**MAIP1 – Matrix AAA peptidase interacting protein 1, Sus scrofa [A0A286ZYM2]**

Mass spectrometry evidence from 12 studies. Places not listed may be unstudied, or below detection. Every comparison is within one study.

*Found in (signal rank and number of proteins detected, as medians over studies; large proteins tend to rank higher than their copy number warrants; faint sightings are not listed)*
- oocytes | #730 of 1700 (1 study)
- sperm | #750 of 1700 (1 study)
- heart | #800 of 1400 (1 study)
- anterior pituitary cells | #1800 of 6400 (1 study)
- heart left ventricle | #1700 of 3500 (1 study)
- kidney | #1900 of 3300 (1 study)
- pancreas | #3000 of 6000 (1 study)
- pancreatic ductal organoids | #3600 of 8300 (1 study)
- jejunum | #2300 of 3500 (1 study)
- liver | #3300 of 5600 (1 study)
- longissimus dorsi muscle | #3300 of 5100 (1 study)
- lung | #3900 of 6100 (1 study)